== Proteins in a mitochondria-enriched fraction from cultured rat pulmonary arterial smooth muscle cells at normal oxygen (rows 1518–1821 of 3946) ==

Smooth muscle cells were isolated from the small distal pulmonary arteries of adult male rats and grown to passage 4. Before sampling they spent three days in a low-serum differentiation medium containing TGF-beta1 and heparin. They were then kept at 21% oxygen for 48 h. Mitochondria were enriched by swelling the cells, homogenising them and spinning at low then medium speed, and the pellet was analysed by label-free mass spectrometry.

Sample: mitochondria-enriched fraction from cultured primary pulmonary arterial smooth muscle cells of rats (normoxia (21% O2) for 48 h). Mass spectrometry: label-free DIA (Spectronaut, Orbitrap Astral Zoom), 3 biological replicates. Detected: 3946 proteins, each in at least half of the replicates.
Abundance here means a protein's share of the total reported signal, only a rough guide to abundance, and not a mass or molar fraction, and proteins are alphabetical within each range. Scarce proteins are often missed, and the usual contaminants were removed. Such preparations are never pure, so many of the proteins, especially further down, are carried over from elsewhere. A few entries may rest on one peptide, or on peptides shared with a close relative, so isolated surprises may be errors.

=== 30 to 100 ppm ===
gene	accession	name	known location
Aacs	Q9JMI1	Acetoacetyl-CoA synthetase	cytoplasm and cytosol
Aars2	D3ZX08	Alanine--tRNA ligase, mitochondrial	mitochondrion
Abcb1	P43245	ATP-dependent translocase ABCB1	cell membrane and apical cell membrane
Abcb6	O70595	ATP-binding cassette sub-family B member 6	cell membrane and mitochondrion
Abcc3	O88563	ATP-binding cassette sub-family C member 3	basolateral cell membrane and basal cell membrane
Abcf1	Q6MG08	ATP-binding cassette sub-family F member 1	cytoplasm and nucleus
Abi1	Q9QZM5	Abl interactor 1	cytoplasm and nucleus
Acap2	Q5FVC7	Arf-GAP with coiled-coil, ANK repeat and PH domain-containing protein 2	endosome membrane and cell membrane
Acbd3	Q7TNY6	Golgi resident protein GCP60	Golgi and mitochondrion
Acox3	Q63448	Peroxisomal acyl-coenzyme A oxidase 3	peroxisome
Acp1	P41498	Low molecular weight phosphotyrosine protein phosphatase	cytoplasm
Acy1a	Q6AYS7	Aminoacylase-1A	cytoplasm
Adamts1	Q9WUQ1	A disintegrin and metalloproteinase with thrombospondin motifs 1	secreted and extracellular space
Adh1	P06757	Alcohol dehydrogenase 1	cytoplasm
Afap1	Q8VH46	Actin filament-associated protein 1	cytoplasm and cytoskeleton
Aip	Q5FWY5	AH receptor-interacting protein	cytoplasm
Akap1	O88884	A-kinase anchor protein 1, mitochondrial	mitochondrion
Akr1c9	P23457	3-alpha-hydroxysteroid dehydrogenase	cytoplasm
Ampd1	P10759	AMP deaminase 1	
Ampd2	Q02356	AMP deaminase 2	
Ap3m1	P53676	AP-3 complex subunit mu-1	Golgi and cytoplasmic vesicle membrane
Appl2	B4F779	DCC-interacting protein 13-beta	early endosome membrane and nucleus
Araf	P14056	Serine/threonine-protein kinase A-Raf	
Arfgap2	Q3MID3	ADP-ribosylation factor GTPase-activating protein 2	cytoplasm and Golgi
Arglu1	Q5BJT0	Arginine and glutamate-rich protein 1	nucleus and chromosome
Arhgap17	Q99N37	Rho GTPase-activating protein 17	membrane and cytoplasm
Arhgef7	O55043	Rho guanine nucleotide exchange factor 7	cell junction and focal adhesion
Armcx3	Q5XID7	Armadillo repeat-containing X-linked protein 3	mitochondrion and cytoplasm
Arpc5l	A1L108	Actin-related protein 2/3 complex subunit 5-like protein	cytoplasm and cytoskeleton
Atox1	Q9WUC4	Copper transport protein ATOX1	
Atp6v1f	P50408	V-type proton ATPase subunit F	cytoplasmic vesicle and secretory vesicle
Bace1	P56819	Beta-secretase 1	cell membrane and Golgi
Bag6	Q6MG49	Large proline-rich protein BAG6	cytoplasm and cytosol
Bcam	Q9ESS6	Basal cell adhesion molecule	cell membrane
Bckdk	Q00972	Branched-chain alpha-ketoacid dehydrogenase kinase	mitochondrion
Bcl2l1	P53563	Bcl-2-like protein 1	mitochondrion and cytoplasmic vesicle
Bfar	Q5PQN2	Bifunctional apoptosis regulator	endoplasmic reticulum
Bin1	O08839	Myc box-dependent-interacting protein 1	nucleus and cytoplasm
Brox	Q4V8K5	BRO1 domain-containing protein BROX	nucleus
C1galt1	Q9JJ05	Glycoprotein-N-acetylgalactosamine 3-beta-galactosyltransferase 1	membrane
C1galt1c1	Q499P3	C1GALT1-specific chaperone 1	membrane
Cacybp	Q6AYK6	Calcyclin-binding protein	nucleus and cytoplasm
Camk2g	P11730	Calcium/calmodulin-dependent protein kinase type II subunit gamma	sarcoplasmic reticulum membrane
Capn1	P97571	Calpain-1 catalytic subunit	cytoplasm and cell membrane
Ccdc134	Q5M862	Coiled-coil domain-containing protein 134	endoplasmic reticulum and secreted
Cd276	Q7TPB4	CD276 antigen	membrane
Cd302	Q5FVR3	CD302 antigen	membrane and cell projection
Cdc27	Q4V8A2	Cell division cycle protein 27 homolog	nucleus and cytoplasm
Cdc42bpb	Q7TT49	Serine/threonine-protein kinase MRCK beta	cytoplasm and cell membrane
Cdc42ep1	A1A5P0	Cdc42 effector protein 1	endomembrane system and cytoplasm
Cdc5l	O08837	Cell division cycle 5-like protein	nucleus and cytoplasm
Cdh8/Cdh7	O54800	Cadherin-8	cell membrane
Cdv3	Q5XIM5	Protein CDV3 homolog	cytoplasm
Cgref1	P97586	Cell growth regulator with EF hand domain protein 1	secreted
Ckb	P07335	Creatine kinase B-type	cytoplasm and cytosol
Clip1	Q9JK25	CAP-Gly domain-containing linker protein 1	cytoplasm and cytoskeleton
Cnrip1	Q5M7A7	CB1 cannabinoid receptor-interacting protein 1	
Cog6	Q68FP9	Conserved oligomeric Golgi complex subunit 6	Golgi
Cog7	Q3T1G7	Conserved oligomeric Golgi complex subunit 7	Golgi
Cops2	P61203	COP9 signalosome complex subunit 2	cytoplasm and nucleus
Coq8a	Q5BJQ0	Atypical kinase COQ8A, mitochondrial	mitochondrion
Coro7	O35828	Coronin-7	Golgi and cytoplasmic vesicle
Cotl1	B0BNA5	Coactosin-like protein	cytoplasm and cytoskeleton
Cpb2	Q9EQV9	Carboxypeptidase B2	secreted
Cpt1c	F1LN46	Palmitoyl thioesterase CPT1C	synapse and cell projection
Csnk1a1	P97633	Casein kinase I isoform alpha	cytoplasm and cytoskeleton
Csnk2b	P67874	Casein kinase II subunit beta	nucleus
Cul3	B5DF89	Cullin-3	nucleus and Golgi
Cux1	P53565	Homeobox protein cut-like 1	nucleus
Cyb561d2	Q641Y1	Transmembrane reductase CYB561D2	endoplasmic reticulum and cytoplasmic vesicle membrane
Cyba	Q62737	Cytochrome b-245 light chain	cell membrane
D2hgdh	P84850	D-2-hydroxyglutarate dehydrogenase, mitochondrial	mitochondrion
Dcakd	Q6AY55	Dephospho-CoA kinase domain-containing protein	
Dctn4	Q9QUR2	Dynactin subunit 4	cytoplasm and cytoskeleton
Degs1	Q5XIF5	Sphingolipid delta(4)-desaturase DES1	mitochondrion and endoplasmic reticulum
Dhodh	Q63707	Dihydroorotate dehydrogenase (quinone), mitochondrial	mitochondrion
Dohh	Q5PPJ4	Deoxyhypusine hydroxylase	
Dpp3	O55096	Dipeptidyl peptidase 3	cytoplasm
Dpy19l1	D4AD75	Protein C-mannosyl-transferase DPY19L1	endoplasmic reticulum
Echdc1	Q6AYG5	Ethylmalonyl-CoA decarboxylase	cytoplasm and cytosol
Echdc3	Q3MIE0	Enoyl-CoA hydratase domain-containing protein 3, mitochondrial	mitochondrion
Edc4	Q3ZAV8	Enhancer of mRNA-decapping protein 4	cytoplasm and p-body
Ehd3	Q8R491	EH domain-containing protein 3	recycling endosome membrane and cell membrane
Eif2ak2	Q63184	Interferon-induced, double-stranded RNA-activated protein kinase	cytoplasm and nucleus
Eif2b2	Q62818	Translation initiation factor eIF2B subunit beta	cytoplasm and cytosol
Eif2b5	Q64350	Translation initiation factor eIF2B subunit epsilon	cytoplasm and cytosol
Eif6	Q3KRD8	Eukaryotic translation initiation factor 6	cytoplasm and nucleus
Eloc	P83941	Elongin-C	nucleus
Elp1	Q8VHU4	Elongator complex protein 1	cytoplasm and nucleus
Emb	O88775	Embigin	cell membrane and synapse
Entpd5	Q6P6S9	Ectonucleoside triphosphate diphosphohydrolase 5	endoplasmic reticulum and secreted
Exoc3	Q62825	Exocyst complex component 3	cytoplasm and perinuclear region
Exoc8	O54924	Exocyst complex component 8	cytoplasm and perinuclear region
F10	Q63207	Coagulation factor X	secreted
Fabp4	P70623	Fatty acid-binding protein, adipocyte	cytoplasm and nucleus
Fads3	Q8K1P9	Fatty acid desaturase 3	endoplasmic reticulum
Fam136a	B0BN94	Protein FAM136A	
Fas	Q63199	Tumor necrosis factor receptor superfamily member 6	cell membrane and membrane raft
Fbxl20	Q9QZH7	F-box/LRR-repeat protein 20	cytoplasm
Flvcr2	P60815	Choline/ethanolamine transporter FLVCR2	cell membrane and mitochondrion
Fut11	Q68FV3	GDP-fucose protein O-fucosyltransferase 4	endoplasmic reticulum
Fut8	Q6EV76	Alpha-(1,6)-fucosyltransferase	Golgi
Gabarapl1	Q0VGK0	Gamma-aminobutyric acid receptor-associated protein-like 1	cytoplasmic vesicle and autophagosome
Galns	Q32KJ6	N-acetylgalactosamine-6-sulfatase	lysosome
Gapvd1	A0A8I5ZT12	GTPase-activating protein and VPS9 domain-containing protein 1	
Gask1b	Q6P7B4	Golgi-associated kinase 1B	Golgi
Gatm	P50442	Glycine amidinotransferase, mitochondrial	mitochondrion
Gdpd1	Q0VGK4	Lysophospholipase D GDPD1	cytoplasm and membrane
Gipc1	Q9Z254	PDZ domain-containing protein GIPC1	cytoplasm and membrane
Git1	Q9Z272	ARF GTPase-activating protein GIT1	cytoplasm and synapse
Gk	Q63060	Glycerol kinase	mitochondrion and nucleus
Glod4	Q5I0D1	Glyoxalase domain-containing protein 4	mitochondrion
Gna12	Q63210	Guanine nucleotide-binding protein subunit alpha-12	cell membrane and lateral cell membrane
Gnmt	P13255	Glycine N-methyltransferase	cytoplasm
Golga4	Q5U4E6	Golgin subfamily A member 4	cytoplasm and Golgi
Gpat3	Q4V8J4	Glycerol-3-phosphate acyltransferase 3	endoplasmic reticulum
Gpd1	O35077	Glycerol-3-phosphate dehydrogenase [NAD(+)], cytoplasmic	cytoplasm
Gsk3a	P18265	Glycogen synthase kinase-3 alpha	
Gsk3b	P18266	Glycogen synthase kinase-3 beta	cytoplasm and nucleus
Gsta1	P00502	Glutathione S-transferase alpha-1	cytoplasm
Gstm5	Q9Z1B2	Glutathione S-transferase Mu 5	cytoplasm
Gusb	P06760	Beta-glucuronidase	lysosome
Gypc	Q6XFR6	Glycophorin-C	cell membrane
Hmgb2	P52925	High mobility group protein B2	nucleus and chromosome
Hmgcs1	P17425	Hydroxymethylglutaryl-CoA synthase, cytoplasmic	cytoplasm
Hnrnpdl	Q3SWU3	Heterogeneous nuclear ribonucleoprotein D-like	nucleus and cytoplasm
Hprt1	P27605	Hypoxanthine-guanine phosphoribosyltransferase	cytoplasm
Hspa13	O35162	Heat shock 70 kDa protein 13	microsome and endoplasmic reticulum
Ide	P35559	Insulin-degrading enzyme	cytoplasm and cytosol
Idi1	O35760	Isopentenyl-diphosphate Delta-isomerase 1	peroxisome
Ikbkb	Q9QY78	Inhibitor of nuclear factor kappa-B kinase subunit beta	cytoplasm and nucleus
Il11ra1	Q99MF4	Interleukin-11 receptor subunit alpha	membrane and secreted
Il1rl2	Q62929	Interleukin-1 receptor-like 2	membrane
Il6st	P40190	Interleukin-6 receptor subunit beta	cell membrane
Ilf2	Q7TP98	Interleukin enhancer-binding factor 2	nucleus and nucleolus
Isoc1	Q6I7R3	Isochorismatase domain-containing protein 1	
Itga7	Q63258	Integrin alpha-7	membrane
Itpa	D3ZW55	Inosine triphosphate pyrophosphatase	cytoplasm
Itsn1	Q9WVE9	Intersectin-1	endomembrane system and synapse
Jag1	Q63722	Protein jagged-1	membrane and cell membrane
Jagn1	Q4KM64	Protein jagunal homolog 1	endoplasmic reticulum
Kdm1a	A0A8I6G2K8	Lysine-specific histone demethylase 1A	
Kirrel1	Q6X936	Kin of IRRE-like protein 1	cell membrane
Lactb2	Q561R9	Endoribonuclease LACTB2	mitochondrion
Lamb2	P15800	Laminin subunit beta-2	secreted and extracellular space
Ldlr	P35952	Low-density lipoprotein receptor	cell membrane and membrane
Lipa	Q64194	Lysosomal acid lipase/cholesteryl ester hydrolase	lysosome
Lrrfip1	Q66HF9	Leucine-rich repeat flightless-interacting protein 1	nucleus and cytoplasm
Lta4h	P30349	Leukotriene A-4 hydrolase	cytoplasm
Luzp1	Q9ESV1	Leucine zipper protein 1	cytoplasm and cytoskeleton
Lypla2	Q9QYL8	Acyl-protein thioesterase 2	cytoplasm
Maip1	Q6AY04	m-AAA protease-interacting protein 1, mitochondrial	mitochondrion
Map7d1	A0A8I5ZM56	MAP7 domain-containing protein 1	cytoplasm and cytoskeleton
Mapk8ip3	E9PSK7	C-Jun-amino-terminal kinase-interacting protein 3	cytoplasm and Golgi
Mapk9	P49186	Mitogen-activated protein kinase 9	cytoplasm and nucleus
Mat2a	P18298	S-adenosylmethionine synthase isoform type-2	
Mcam	Q9EPF2	Cell surface glycoprotein MUC18	cell membrane and perikaryon
Mecp2	Q00566	Methyl-CpG-binding protein 2	nucleus
Mecr	Q9Z311	Enoyl-[acyl-carrier-protein] reductase, mitochondrial	mitochondrion and cytoplasm
Memo1	Q4QQR9	Protein MEMO1	
Mfn2	Q8R500	Mitofusin-2	mitochondrion
Mical1	D3ZBP4	[F-actin]-monooxygenase MICAL1	cytoplasm and cytoskeleton
Mink1	F1LP90	Misshapen-like kinase 1	cytoplasm and postsynaptic density
Minpp1	O35217	Multiple inositol polyphosphate phosphatase 1	endoplasmic reticulum and secreted
Mpdz	O55164	Multiple PDZ domain protein	endomembrane system and cell junction
Mpv17	Q5BK62	Mitochondrial inner membrane protein Mpv17	mitochondrion
Mre11	Q9JIM0	Double-strand break repair protein MRE11	nucleus and chromosome
Mrpl11	Q5XIE3	Large ribosomal subunit protein uL11m	mitochondrion
Mrpl16	Q5M818	Large ribosomal subunit protein uL16m	mitochondrion
Mrpl17	Q6PDW6	Large ribosomal subunit protein bL17m	mitochondrion
Mrpl30	P0C2C1	Large ribosomal subunit protein uL30m	mitochondrion
Mrpl40	P83565	Large ribosomal subunit protein mL40	mitochondrion
Mrps7	Q5I0K8	Small ribosomal subunit protein uS7m	mitochondrion
Mrrf	Q5RKI9	Ribosome-recycling factor, mitochondrial	mitochondrion
Mtpn	P62775	Myotrophin	cytoplasm and nucleus
Myo18a	D3ZFD0	Unconventional myosin-XVIIIa	Golgi and cytoplasm
Myo9b	Q63358	Unconventional myosin-IXb	cytoplasm and cell cortex
Nagk	P81799	N-acetyl-D-glucosamine kinase	
Nap1l4	Q5U2Z3	Nucleosome assembly protein 1-like 4	nucleus and cytoplasm
Naxd	D4AAT7	ATP-dependent (S)-NAD(P)H-hydrate dehydratase	mitochondrion
Nbr1	Q501R9	Next to BRCA1 gene 1 protein	cytoplasm and cytoplasmic vesicle
Necap2	Q6P756	Adaptin ear-binding coat-associated protein 2	cytoplasmic vesicle and clathrin-coated vesicle membrane
Nherf1	Q9JJ19	Na(+)/H(+) exchange regulatory cofactor NHE-RF1	cytoplasm and apical cell membrane
Nit2	Q497B0	Omega-amidase NIT2	cytoplasm
Nolc1	P41777	Nucleolar and coiled-body phosphoprotein 1	cytoplasm and nucleus
Npr3	P41740	Atrial natriuretic peptide receptor 3	cell membrane
Nrm	Q6MG14	Nurim	nucleus
Nsfl1c	O35987	NSFL1 cofactor p47	nucleus and Golgi
Nup155	P37199	Nuclear pore complex protein Nup155	nucleus and nuclear pore complex
Nup35	Q68FY1	Nucleoporin NUP35	nucleus and nuclear pore complex
Ormdl3	Q6QI25	ORM1-like protein 3	endoplasmic reticulum
Os9	Q5RKH6	Protein OS-9	endoplasmic reticulum
Pacs1	O88588	Phosphofurin acidic cluster sorting protein 1	Golgi
Pak1	P35465	Serine/threonine-protein kinase PAK 1	cytoplasm and cell junction
Parp1	P27008	Poly [ADP-ribose] polymerase 1	chromosome and nucleus
Pcyt1a	P19836	Choline-phosphate cytidylyltransferase A	cytoplasm and cytosol
Pdcd10	Q6NX65	Programmed cell death protein 10	cytoplasm and Golgi
Pdlim3	Q66HS7	PDZ and LIM domain protein 3	cytoplasm and myofibril
Pepd	Q5I0D7	Xaa-Pro dipeptidase	
Pex3	Q9JJK4	Peroxisomal biogenesis factor 3	peroxisome
Phf10	Q4V7A6	PHD finger protein 10	nucleus
Phlda3	Q5PQT7	Pleckstrin homology-like domain family A member 3	cytoplasm and membrane
Pi4ka	O08662	Phosphatidylinositol 4-kinase alpha	cytoplasm and cell membrane
Pip4k2a	Q9R0I8	Phosphatidylinositol 5-phosphate 4-kinase type-2 alpha	cell membrane and nucleus
Pip4k2c	O88370	Phosphatidylinositol 5-phosphate 4-kinase type-2 gamma	endoplasmic reticulum and cytoplasm
Pip4p2	Q4V888	Type 2 phosphatidylinositol 4,5-bisphosphate 4-phosphatase	late endosome membrane and lysosome
Pkn1	Q63433	Serine/threonine-protein kinase N1	cytoplasm and nucleus
Pla2g4a	P50393	Cytosolic phospholipase A2	cytoplasm and Golgi
Pld1	P70496	Phospholipase D1	cytoplasm and perinuclear region
Plp1	P60203	Myelin proteolipid protein	cell membrane and myelin membrane
Plrg1	Q9WUC8	Pleiotropic regulator 1	nucleus
Plxna3	D3ZPX4	Plexin-A3	cell membrane
Pnlip	P27657	Pancreatic triacylglycerol lipase	secreted
Pnpla8	D3ZRC4	Calcium-independent phospholipase A2-gamma	endoplasmic reticulum and microsome membrane
Prelp	Q9EQP5	Prolargin	secreted and extracellular space
Prkag1	P80385	5'-AMP-activated protein kinase subunit gamma-1	
Prkra	Q4V8C7	Interferon-inducible double-stranded RNA-dependent protein kinase activator A	cytoplasm and perinuclear region
Prpf6	A1A5S1	Pre-mRNA-processing factor 6	nucleus and nucleoplasm
Prrc2a	Q6MG48	Protein PRRC2A	cytoplasm and nucleus
Psma6	P60901	Proteasome subunit alpha type-6	cytoplasm and nucleus
Psme2	Q63798	Proteasome activator complex subunit 2	
Pspc1	Q4KLH4	Paraspeckle component 1	nucleus and nucleolus
Ptp4a2	Q6P9X4	Protein tyrosine phosphatase type IVA 2	cell membrane and early endosome
Ptpn1	P20417	Tyrosine-protein phosphatase non-receptor type 1	endoplasmic reticulum
Puf60	Q9WV25	Poly(U)-binding-splicing factor PUF60	nucleus
Pycr3	Q5PQJ6	Pyrroline-5-carboxylate reductase 3	cytoplasm
Qki	Q91XU1	KH domain-containing RNA-binding protein QKI	nucleus and cytoplasm
Rab34	Q5U1Y1	Ras-related protein Rab-34	cytoplasm and Golgi
Rbms1	Q5PQP1	RNA-binding motif, single-stranded-interacting protein 1	nucleus
Recql	Q6AYJ1	ATP-dependent DNA helicase Q1	nucleus
Reep4	Q4QQW1	Receptor expression-enhancing protein 4	endoplasmic reticulum
Rhoq	Q9JJL4	Rho-related GTP-binding protein RhoQ	cytoplasm and cell membrane
Rnpep	O09175	Aminopeptidase B	secreted
Rps17	P04644	Small ribosomal subunit protein eS17	cytoplasm and nucleus
Rps6ka1	Q63531	Ribosomal protein S6 kinase alpha-1	nucleus and cytoplasm
Sdhaf1	B0K036	Succinate dehydrogenase assembly factor 1, mitochondrial	mitochondrion
Sec22a	Q642F4	Vesicle-trafficking protein SEC22a	endoplasmic reticulum
Septin10	Q5PQK1	Septin-10	cytoplasm and cytoskeleton
Serinc1	Q7TNK0	Serine incorporator 1	endoplasmic reticulum
Sh3gl2	O35179	Endophilin-A1	cytoplasm and membrane
Sil1	Q6P6S4	Nucleotide exchange factor SIL1	endoplasmic reticulum
Skic8	Q4V7A0	Superkiller complex protein 8	nucleus and cytoplasm
Skp1	Q6PEC4	S-phase kinase-associated protein 1	
Slc16a3	O35910	Monocarboxylate transporter 4	cell membrane and basolateral cell membrane
Slc20a2	Q63488	Sodium-dependent phosphate transporter 2	cell membrane and apical cell membrane
Slc2a3	Q07647	Solute carrier family 2, facilitated glucose transporter member 3	cell membrane and perikaryon
Slc39a9	Q3KR82	Zinc transporter ZIP9	Golgi and cell membrane
Slc44a1	Q8VII6	Choline transporter-like protein 1	cell membrane and mitochondrion
Slc50a1	D3ZH22	Sugar transporter SWEET1	Golgi and cell membrane
Slc7a2	B5D5N9	Cationic amino acid transporter 2	cell membrane
Slc9a1	P26431	Sodium/hydrogen exchanger 1	cell membrane and basolateral cell membrane
Slc9a6	D3ZJ86	Sodium/hydrogen exchanger 6	endosome membrane and recycling endosome membrane
Slco3a1	Q99N02	Solute carrier organic anion transporter family member 3A1	basolateral cell membrane and apical cell membrane
Smarce1	Q56A18	SWI/SNF-related matrix-associated actin-dependent regulator of chromatin subfamily E member 1	nucleus
Smu1	Q99M63	WD40 repeat-containing protein SMU1	cytoplasm and nucleus
Snu13	P55770	NHP2-like protein 1	nucleus and nucleolus
Soat1	O70536	Sterol O-acyltransferase 1	endoplasmic reticulum
Src	Q9WUD9	Proto-oncogene tyrosine-protein kinase Src	cell membrane and mitochondrion
Srsf6	G3V6S8	Serine/arginine-rich splicing factor 6	nucleus
Ssb	P38656	Lupus La protein homolog	nucleus
Ssrp1	Q04931	FACT complex subunit SSRP1	nucleus and chromosome
St3gal4	P61131	CMP-N-acetylneuraminate-beta-galactosamide-alpha-2,3-sialyltransferase 4	Golgi
Stam2	Q5XHY7	Signal transducing adapter molecule 2	cytoplasm and early endosome membrane
Stx17	Q9Z158	Syntaxin-17	endoplasmic reticulum and smooth endoplasmic reticulum membrane
Stx5	Q08851	Syntaxin-5	endoplasmic reticulum and Golgi
Stx6	Q63635	Syntaxin-6	Golgi and recycling endosome membrane
Sugt1	B0BN85	Protein SGT1 homolog	cytoplasm and nucleus
Sumo1	Q5I0H3	Small ubiquitin-related modifier 1	nucleus and cytoplasm
Synj2bp	Q9WVJ4	Synaptojanin-2-binding protein	mitochondrion
Tamm41	D3ZKT0	Phosphatidate cytidylyltransferase, mitochondrial	mitochondrion
Tap2	P36372	Antigen peptide transporter 2	endoplasmic reticulum
Tgfb2	Q07257	Transforming growth factor beta-2 proprotein	secreted and extracellular space
Thrap3	Q5M7V8	Thyroid hormone receptor-associated protein 3	nucleus and nucleoplasm
Timp2	P30121	Metalloproteinase inhibitor 2	secreted
Tiprl	A2VCX1	TIP41-like protein	cytoplasm
Tjp1	A0A0G2K2P5	Tight junction protein ZO-1	cell membrane and cell junction
Tmem186	Q4KLZ1	Transmembrane protein 186	mitochondrion
Tmem192	Q5U1Y0	Transmembrane protein 192	lysosome and late endosome
Tmem38a	A6ZIQ8	Trimeric intracellular cation channel type A	sarcoplasmic reticulum membrane and nucleus
Tmem97	Q5U3Y7	Sigma intracellular receptor 2	rough endoplasmic reticulum membrane and nucleus
Tmsb4x	P62329	Thymosin beta-4	cytoplasm and cytoskeleton
Tmub1	Q53AQ4	Transmembrane and ubiquitin-like domain-containing protein 1	membrane and postsynaptic cell membrane
Tomm34	Q3KRD5	Mitochondrial import receptor subunit TOM34	cytoplasm and mitochondrion
Top2a	P41516	DNA topoisomerase 2-alpha	cytoplasm and nucleus
Tpmt	Q9Z0T0	Thiopurine S-methyltransferase	cytoplasm
Tppp	D3ZQL7	Tubulin polymerization-promoting protein	Golgi and cytoplasm
Tppp3	Q5PPN5	Tubulin polymerization-promoting protein family member 3	cytoplasm and cytoskeleton
Trmu	B1WC37	Mitochondrial tRNA-specific 2-thiouridylase 1	mitochondrion
Tuba1c	Q6AYZ1	Tubulin alpha-1C chain	cytoplasm and cytoskeleton
Ube2z	Q3B7D1	Ubiquitin-conjugating enzyme E2 Z	cytoplasm and nucleus
Ubtf	P25977	Nucleolar transcription factor 1	nucleus and nucleolus
Ubxn1	Q499N6	UBX domain-containing protein 1	cytoplasm
Uchl1	Q00981	Ubiquitin carboxyl-terminal hydrolase isozyme L1	cytoplasm and endoplasmic reticulum
Ufd1	Q9ES53	Ubiquitin recognition factor in ER-associated degradation protein 1	nucleus and cytoplasm
Ugt1a2	P20720	UDP-glucuronosyltransferase 1-2	microsome and endoplasmic reticulum
Unc45a	Q32PZ3	Protein unc-45 homolog A	cytoplasm and perinuclear region
Uqcc2	B5DFN3	Ubiquinol-cytochrome-c reductase complex assembly factor 2	mitochondrion
Uqcrh	Q5M9I5	Cytochrome b-c1 complex subunit 6, mitochondrial	mitochondrion
Usp7	Q4VSI4	Ubiquitin carboxyl-terminal hydrolase 7	nucleus and cytoplasm
Vac14	Q80W92	Protein VAC14 homolog	endosome membrane and microsome membrane
Vps25	P0C0A1	Vacuolar protein-sorting-associated protein 25	cytoplasm and endosome membrane
Wbp2	Q8R478	WW domain-binding protein 2	cytoplasm and nucleus
Wdr18	Q499N3	WD repeat-containing protein 18	nucleus and nucleolus
Zdhhc5	Q2THW7	Palmitoyltransferase ZDHHC5	cell membrane